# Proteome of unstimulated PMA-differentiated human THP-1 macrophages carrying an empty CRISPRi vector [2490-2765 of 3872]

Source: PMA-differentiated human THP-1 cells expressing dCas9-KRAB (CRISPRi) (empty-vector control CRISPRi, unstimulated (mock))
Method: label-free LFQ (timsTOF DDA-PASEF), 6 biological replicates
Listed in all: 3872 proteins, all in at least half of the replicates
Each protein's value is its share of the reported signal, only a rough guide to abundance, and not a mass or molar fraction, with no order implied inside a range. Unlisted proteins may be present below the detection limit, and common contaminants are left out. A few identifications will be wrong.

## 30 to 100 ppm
ABR – Active breakpoint cluster region-related protein [Q12979]
ABRAXAS2 – BRISC complex subunit Abraxas 2 [Q15018]
ACADS – Short-chain specific acyl-CoA dehydrogenase, mitochondrial [P16219]
ACBD5 – Acyl-CoA-binding domain-containing protein 5 [Q5T8D3]
ADAM9 – Disintegrin and metalloproteinase domain-containing protein 9 [Q13443]
AFDN – Afadin [P55196]
AGK – Acylglycerol kinase, mitochondrial [Q53H12]
AGO2 – Protein argonaute-2 [Q9UKV8]
AGPAT3 – 1-acyl-sn-glycerol-3-phosphate acyltransferase gamma [Q9NRZ7]
AIF1 – Allograft inflammatory factor 1 [P55008]
ALDH1L2 – Mitochondrial 10-formyltetrahydrofolate dehydrogenase [Q3SY69]
ANKHD1 – Ankyrin repeat and KH domain-containing protein 1 [Q8IWZ3]
APOBEC3C – DNA dC->dU-editing enzyme APOBEC-3C [Q9NRW3]
ARAP1 – Arf-GAP with Rho-GAP domain, ANK repeat and PH domain-containing protein 1 [Q96P48]
ARFGEF1 – Brefeldin A-inhibited guanine nucleotide-exchange protein 1 [Q9Y6D6]
ARHGAP17 – Rho GTPase-activating protein 17 [Q68EM7]
ARL3 – ADP-ribosylation factor-like protein 3 [P36405]
ASAP1 – Arf-GAP with SH3 domain, ANK repeat and PH domain-containing protein 1 [Q9ULH1]
ATP5IF1 – ATPase inhibitor, mitochondrial [Q9UII2]
BAZ1A – Bromodomain adjacent to zinc finger domain protein 1A [Q9NRL2]
BCAT2 – Branched-chain-amino-acid aminotransferase, mitochondrial [O15382]
BCCIP – BRCA2 and CDKN1A-interacting protein [Q9P287]
BCKDHA – 2-oxoisovalerate dehydrogenase subunit alpha, mitochondrial [P12694]
BCKDHB – 2-oxoisovalerate dehydrogenase subunit beta, mitochondrial [P21953]
BIN2 – Bridging integrator 2 [Q9UBW5]
CARD8 – Caspase recruitment domain-containing protein 8 [Q9Y2G2]
CBFB – Core-binding factor subunit beta [Q13951]
CCNK – Cyclin-K [O75909]
CENPV – Centromere protein V [Q7Z7K6]
CHMP2A – Charged multivesicular body protein 2a [O43633]
CHRAC1 – Chromatin accessibility complex protein 1 [Q9NRG0]
CKAP5 – Cytoskeleton-associated protein 5 [Q14008]
CLIP1 – CAP-Gly domain-containing linker protein 1 [P30622]
CLYBL – Citramalyl-CoA lyase, mitochondrial [Q8N0X4]
COASY – Bifunctional coenzyme A synthase [Q13057]
CPM – Carboxypeptidase M [P14384]
CRAT – Carnitine O-acetyltransferase [P43155]
CST3 – Cystatin-C [P01034]
CTCF – Transcriptional repressor CTCF [P49711]
CTR9 – RNA polymerase-associated protein CTR9 homolog [Q6PD62]
CUL1 – Cullin-1 [Q13616]
CUL4A – Cullin-4A [Q13619]
CYB5A – Cytochrome b5 [P00167]
CYP51A1 – Lanosterol 14-alpha demethylase [Q16850]
DAXX – Death domain-associated protein 6 [Q9UER7]
DCK – Deoxycytidine kinase [P27707]
DCTN3 – Dynactin subunit 3 [O75935]
DDAH2 – Putative hydrolase DDAH2 [O95865]
DDX47 – Probable ATP-dependent RNA helicase DDX47 [Q9H0S4]
DDX50 – ATP-dependent RNA helicase DDX50 [Q9BQ39]
DHFR – Dihydrofolate reductase [P00374]
DHRS4 – Dehydrogenase/reductase SDR family member 4 [Q9BTZ2]
DHX16 – Pre-mRNA-splicing factor ATP-dependent RNA helicase DHX16 [O60231]
DHX8 – ATP-dependent RNA helicase DHX8 [Q14562]
DNAJC1 – DnaJ homolog subfamily C member 1 [Q96KC8]
DNAJC13 – DnaJ homolog subfamily C member 13 [O75165]
DNAJC8 – DnaJ homolog subfamily C member 8 [O75937]
DRAP1 – Dr1-associated corepressor [Q14919]
DYNC1LI2 – Cytoplasmic dynein 1 light intermediate chain 2 [O43237]
DYNLT3 – Dynein light chain Tctex-type 3 [P51808]
ECPAS – Proteasome adapter and scaffold protein ECM29 [Q5VYK3]
EIF2B1 – Translation initiation factor eIF2B subunit alpha [Q14232]
EIF2B4 – Translation initiation factor eIF2B subunit delta [Q9UI10]
EIF2B5 – Translation initiation factor eIF2B subunit epsilon [Q13144]
EMC8 – ER membrane protein complex subunit 8 [O43402]
ENY2 – Transcription and mRNA export factor ENY2 [Q9NPA8]
EPS15L1 – Epidermal growth factor receptor substrate 15-like 1 [Q9UBC2]
ERGIC2 – Endoplasmic reticulum-Golgi intermediate compartment protein 2 [Q96RQ1]
ERLEC1 – Endoplasmic reticulum lectin 1 [Q96DZ1]
ETFDH – Electron transfer flavoprotein-ubiquinone oxidoreductase, mitochondrial [Q16134]
EXOC4 – Exocyst complex component 4 [Q96A65]
FAR2 – Fatty acyl-CoA reductase 2 [Q96K12]
FHOD1 – FH1/FH2 domain-containing protein 1 [Q9Y613]
FKBP5 – Peptidyl-prolyl cis-trans isomerase FKBP5 [Q13451]
FLOT1 – Flotillin-1 [O75955]
FYCO1 – FYVE and coiled-coil domain-containing protein 1 [Q9BQS8]
GBF1 – Golgi-specific brefeldin A-resistance guanine nucleotide exchange factor 1 [Q92538]
GDAP2 – Ganglioside-induced differentiation-associated protein 2 [Q9NXN4]
GIGYF2 – GRB10-interacting GYF protein 2 [Q6Y7W6]
GIT2 – ARF GTPase-activating protein GIT2 [Q14161]
GK/GK3 – Glycerol kinase [P32189]
GNAS – Guanine nucleotide-binding protein G(s) subunit alpha isoforms short [P63092]
GNG10 – Guanine nucleotide-binding protein G(I)/G(S)/G(O) subunit gamma-10 [P50151]
GRIPAP1 – GRIP1-associated protein 1 [Q4V328]
GRK2 – Beta-adrenergic receptor kinase 1 [P25098]
GSDMD – Gasdermin-D [P57764]
GTF2F2 – General transcription factor IIF subunit 2 [P13984]
HBS1L – HBS1-like protein [Q9Y450]
HERC4 – Probable E3 ubiquitin-protein ligase HERC4 [Q5GLZ8]
HLA-E – HLA class I histocompatibility antigen, alpha chain E [P13747]
HNMT – Histamine N-methyltransferase [P50135]
HTATSF1 – 17S U2 SnRNP complex component HTATSF1 [O43719]
IFI35 – Interferon-induced 35 kDa protein [P80217]
IK – Protein Red [Q13123]
IL1RN – Interleukin-1 receptor antagonist protein [P18510]
IL4I1 – L-amino-acid oxidase [Q96RQ9]
ILKAP – Integrin-linked kinase-associated serine/threonine phosphatase 2C [Q9H0C8]
IMP3 – U3 small nucleolar ribonucleoprotein protein IMP3 [Q9NV31]
IMP4 – U3 small nucleolar ribonucleoprotein protein IMP4 [Q96G21]
INPPL1 – Phosphatidylinositol 3,4,5-trisphosphate 5-phosphatase 2 [O15357]
INTS2 – Integrator complex subunit 2 [Q9H0H0]
IRAG2 – Inositol 1,4,5-triphosphate receptor associated 2 [Q12912]
IRF2BP2 – Interferon regulatory factor 2-binding protein 2 [Q7Z5L9]
IVNS1ABP – Influenza virus NS1A-binding protein [Q9Y6Y0]
JMJD6 – Bifunctional arginine demethylase and lysyl-hydroxylase JMJD6 [Q6NYC1]
JUNB – Transcription factor JunB [P17275]
JUND – Transcription factor JunD [P17535]
KANK1 – KN motif and ankyrin repeat domain-containing protein 1 [Q14678]
KPNA1 – Importin subunit alpha-5 [P52294]
KRI1 – Protein KRI1 homolog [Q8N9T8]
KYAT3 – Kynurenine--oxoglutarate transaminase 3 [Q6YP21]
LARP7 – La-related protein 7 [Q4G0J3]
LPP – Lipoma-preferred partner [Q93052]
LSM1 – U6 snRNA-associated Sm-like protein LSm1 [O15116]
MAFF – Transcription factor MafF [Q9ULX9]
MAIP1 – m-AAA protease-interacting protein 1, mitochondrial [Q8WWC4]
MAN2A1 – Alpha-mannosidase 2 [Q16706]
MAP3K20 – Mitogen-activated protein kinase kinase kinase 20 [Q9NYL2]
MAPKAPK2 – MAP kinase-activated protein kinase 2 [P49137]
MARK2 – Serine/threonine-protein kinase MARK2 [Q7KZI7]
MBD2 – Methyl-CpG-binding domain protein 2 [Q9UBB5]
MCM3AP – Germinal-center associated nuclear protein [O60318]
MECP2 – Methyl-CpG-binding protein 2 [P51608]
MIA2 – Melanoma inhibitory activity protein 2 [Q96PC5]
MICAL2 – [F-actin]-monooxygenase MICAL2 [O94851]
MOB4 – MOB-like protein phocein [Q9Y3A3]
MOV10 – Helicase MOV-10 [Q9HCE1]
MPG – DNA-3-methyladenine glycosylase [P29372]
MRC2 – C-type mannose receptor 2 [Q9UBG0]
MRE11 – Double-strand break repair protein MRE11 [P49959]
MRPL10 – Large ribosomal subunit protein uL10m [Q7Z7H8]
MRPL18 – Large ribosomal subunit protein uL18m [Q9H0U6]
MRPS10 – Small ribosomal subunit protein uS10m [P82664]
MRPS11 – Small ribosomal subunit protein uS11m [P82912]
MRPS18A – Large ribosomal subunit protein mL66 [Q9NVS2]
MRPS22 – Small ribosomal subunit protein mS22 [P82650]
MRPS27 – Small ribosomal subunit protein mS27 [Q92552]
MRPS31 – Small ribosomal subunit protein mS31 [Q92665]
MTA1 – Metastasis-associated protein MTA1 [Q13330]
MTPAP – Poly(A) RNA polymerase, mitochondrial [Q9NVV4]
MVB12A – Multivesicular body subunit 12A [Q96EY5]
MVD – Diphosphomevalonate decarboxylase [P53602]
MYEF2 – Myelin expression factor 2 [Q9P2K5]
NBN – Nibrin [O60934]
NDC1 – Nucleoporin NDC1 [Q9BTX1]
NDUFA6 – NADH dehydrogenase [ubiquinone] 1 alpha subcomplex subunit 6 [P56556]
NDUFAF2 – NADH dehydrogenase [ubiquinone] 1 alpha subcomplex assembly factor 2 [Q8N183]
NDUFS7 – NADH dehydrogenase [ubiquinone] iron-sulfur protein 7, mitochondrial [O75251]
NEK7 – Serine/threonine-protein kinase Nek7 [Q8TDX7]
NEK9 – Serine/threonine-protein kinase Nek9 [Q8TD19]
NFKB1 – Nuclear factor NF-kappa-B p105 subunit [P19838]
NFKB2 – Nuclear factor NF-kappa-B p100 subunit [Q00653]
NIPBL – Nipped-B-like protein [Q6KC79]
NISCH – Nischarin [Q9Y2I1]
NOL11 – Nucleolar protein 11 [Q9H8H0]
NOP9 – Nucleolar protein 9 [Q86U38]
NOTCH1 – Neurogenic locus notch homolog protein 1 [P46531]
NR3C1 – Glucocorticoid receptor [P04150]
NSFL1C – NSFL1 cofactor p47 [Q9UNZ2]
NUDCD1 – NudC domain-containing protein 1 [Q96RS6]
NUP85 – Nuclear pore complex protein Nup85 [Q9BW27]
OAS3 – 2'-5'-oligoadenylate synthase 3 [Q9Y6K5]
OGFOD3 – 2-oxoglutarate and iron-dependent oxygenase domain-containing protein 3 [Q6PK18]
OPLAH – 5-oxoprolinase [O14841]
OXA1L – Mitochondrial inner membrane protein OXA1L [Q15070]
P4HTM – Transmembrane prolyl 4-hydroxylase [Q9NXG6]
PAF1 – RNA polymerase II-associated factor 1 homolog [Q8N7H5]
PARN – Poly(A)-specific ribonuclease PARN [O95453]
PARVA – Alpha-parvin [Q9NVD7]
PDLIM2 – PDZ and LIM domain protein 2 [Q96JY6]
PELP1 – Proline-, glutamic acid- and leucine-rich protein 1 [Q8IZL8]
PHIP – PH-interacting protein [Q8WWQ0]
PIGK – GPI-anchor transamidase [Q92643]
PIH1D1 – PIH1 domain-containing protein 1 [Q9NWS0]
PKN1 – Serine/threonine-protein kinase N1 [Q16512]
PLCB3 – 1-phosphatidylinositol 4,5-bisphosphate phosphodiesterase beta-3 [Q01970]
PLGRKT – Plasminogen receptor (KT) [Q9HBL7]
PMVK – Phosphomevalonate kinase [Q15126]
POGZ – Pogo transposable element with ZNF domain [Q7Z3K3]
PPP4C – Serine/threonine-protein phosphatase 4 catalytic subunit [P60510]
PQBP1 – Polyglutamine-binding protein 1 [O60828]
PRPF38B – Pre-mRNA-splicing factor 38B [Q5VTL8]
PRRC2A – Protein PRRC2A [P48634]
PRXL2A – Peroxiredoxin-like 2A [Q9BRX8]
PSMD10 – 26S proteasome non-ATPase regulatory subunit 10 [O75832]
PSMG1 – Proteasome assembly chaperone 1 [O95456]
PTER – N-acetyltaurine hydrolase [Q96BW5]
PTGR1 – Prostaglandin reductase 1 [Q14914]
PUM1 – Pumilio homolog 1 [Q14671]
RAI14 – Ankycorbin [Q9P0K7]
RARS2 – Probable arginine--tRNA ligase, mitochondrial [Q5T160]
RASA4/RASA4B – Ras GTPase-activating protein 4 [O43374]
RBM19 – Probable RNA-binding protein 19 [Q9Y4C8]
RBM34 – RNA-binding protein 34 [P42696]
RCC1L – RCC1-like G exchanging factor-like protein [Q96I51]
RCL1 – RNA 3'-terminal phosphate cyclase-like protein [Q9Y2P8]
RENBP – N-acylglucosamine 2-epimerase [P51606]
RING1 – E3 ubiquitin-protein ligase RING1 [Q06587]
RMND1 – Required for meiotic nuclear division protein 1 homolog [Q9NWS8]
RNMT – mRNA cap guanine-N(7) methyltransferase [O43148]
ROCK2 – Rho-associated protein kinase 2 [O75116]
RPA3 – Replication protein A 14 kDa subunit [P35244]
RPRD2 – Regulation of nuclear pre-mRNA domain-containing protein 2 [Q5VT52]
RRAGA – Ras-related GTP-binding protein A [Q7L523]
RRM1 – Ribonucleoside-diphosphate reductase large subunit [P23921]
RRM2 – Ribonucleoside-diphosphate reductase subunit M2 [P31350]
RRP8 – Ribosomal RNA-processing protein 8 [O43159]
SARS2 – Serine--tRNA ligase, mitochondrial [Q9NP81]
SCD – Stearoyl-CoA desaturase [O00767]
SEC23IP – SEC23-interacting protein [Q9Y6Y8]
SELENON – Selenoprotein N [Q9NZV5]
SEPTIN8 – Septin-8 [Q92599]
SLC25A20 – Mitochondrial carnitine/acylcarnitine carrier protein [O43772]
SLC35E1 – Solute carrier family 35 member E1 [Q96K37]
SLC38A2 – Sodium-coupled neutral amino acid symporter 2 [Q96QD8]
SMARCA4 – SWI/SNF-related matrix-associated actin-dependent regulator of chromatin subfamily A member 4 [P51532]
SMC2 – Structural maintenance of chromosomes protein 2 [O95347]
SMG9 – Nonsense-mediated mRNA decay factor SMG9 [Q9H0W8]
SNAPIN – SNARE-associated protein Snapin [O95295]
SPR – Sepiapterin reductase [P35270]
SPRY2 – Protein sprouty homolog 2 [O43597]
SPRYD7 – SPRY domain-containing protein 7 [Q5W111]
SRSF4 – Serine/arginine-rich splicing factor 4 [Q08170]
STAM – Signal transducing adapter molecule 1 [Q92783]
STK24 – Serine/threonine-protein kinase 24 [Q9Y6E0]
STX18 – Syntaxin-18 [Q9P2W9]
SUMO1/SUMO1P1 – Small ubiquitin-related modifier 1 [P63165]
SUPT4H1 – Transcription elongation factor SPT4 [P63272]
TAF10 – Transcription initiation factor TFIID subunit 10 [Q12962]
TBC1D9B – TBC1 domain family member 9B [Q66K14]
TBCB – Tubulin-folding cofactor B [Q99426]
TBCE – Tubulin-specific chaperone E [Q15813]
TBK1 – Serine/threonine-protein kinase TBK1 [Q9UHD2]
TCEA1 – Transcription elongation factor A protein 1 [P23193]
TFCP2 – Alpha-globin transcription factor CP2 [Q12800]
THBD – Thrombomodulin [P07204]
THOC3 – THO complex subunit 3 [Q96J01]
THUMPD1 – THUMP domain-containing protein 1 [Q9NXG2]
TIMM50 – Mitochondrial import inner membrane translocase subunit TIM50 [Q3ZCQ8]
TIMMDC1 – Complex I assembly factor TIMMDC1, mitochondrial [Q9NPL8]
TMEM63A – Mechanosensitive cation channel TMEM63A [O94886]
TNFAIP8L3 – Tumor necrosis factor alpha-induced protein 8-like protein 3 [Q5GJ75]
TNKS1BP1 – 182 kDa tankyrase-1-binding protein [Q9C0C2]
TPD52 – Tumor protein D52 [P55327]
TPST2 – Protein-tyrosine sulfotransferase 2 [O60704]
TRAPPC3 – Trafficking protein particle complex subunit 3 [O43617]
TRAPPC8 – Trafficking protein particle complex subunit 8 [Q9Y2L5]
TRMT1L – tRNA (guanine(27)-N(2))-dimethyltransferase [Q7Z2T5]
TUBB3 – Tubulin beta-3 chain [Q13509]
TUT7 – Terminal uridylyltransferase 7 [Q5VYS8]
TYK2 – Non-receptor tyrosine-protein kinase TYK2 [P29597]
UBAC2 – Ubiquitin-associated domain-containing protein 2 [Q8NBM4]
UBQLN4 – Ubiquilin-4 [Q9NRR5]
UBXN7 – UBX domain-containing protein 7 [O94888]
UCK2 – Uridine-cytidine kinase 2 [Q9BZX2]
UHRF1 – E3 ubiquitin-protein ligase UHRF1 [Q96T88]
USP10 – Ubiquitin carboxyl-terminal hydrolase 10 [Q14694]
USP15 – Ubiquitin carboxyl-terminal hydrolase 15 [Q9Y4E8]
UTRN – Utrophin [P46939]
UXS1 – UDP-glucuronic acid decarboxylase 1 [Q8NBZ7]
VPS13C – Intermembrane lipid transfer protein VPS13C [Q709C8]
VPS26B – Vacuolar protein sorting-associated protein 26B [Q4G0F5]
VPS28 – Vacuolar protein sorting-associated protein 28 homolog [Q9UK41]
VPS45 – Vacuolar protein sorting-associated protein 45 [Q9NRW7]
WASHC5 – WASH complex subunit 5 [Q12768]
WDR18 – WD repeat-containing protein 18 [Q9BV38]
WDR3 – WD repeat-containing protein 3 [Q9UNX4]
WTAP – Pre-mRNA-splicing regulator WTAP [Q15007]
XRCC1 – DNA repair protein XRCC1 [P18887]
XRCC4 – DNA repair protein XRCC4 [Q13426]
ZBTB7A – Zinc finger and BTB domain-containing protein 7A [O95365]
ZC3H14 – Zinc finger CCCH domain-containing protein 14 [Q6PJT7]
ZC3H18 – Zinc finger CCCH domain-containing protein 18 [Q86VM9]
ZC3H4 – Zinc finger CCCH domain-containing protein 4 [Q9UPT8]
ZFPL1 – Zinc finger protein-like 1 [O95159]
ZPR1 – Zinc finger protein ZPR1 [O75312]